# Chlorocebus sabaeus Ribosomal protein S6 kinase (RPS6KA3)

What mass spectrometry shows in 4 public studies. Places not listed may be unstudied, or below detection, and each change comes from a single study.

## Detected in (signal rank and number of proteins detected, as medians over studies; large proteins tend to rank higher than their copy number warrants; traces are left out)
* Vero E6 cells: no. 490 of 5100 (2 studies, 450 to 530)
* Vero E6 cells (Chlorocebus sabaeus with Severe acute respiratory syndrome coronavirus 2): no. 880 of 4400 (3 studies, 530 to 950)
* COS-7 cells: no. 2600 of 7900 (1 study)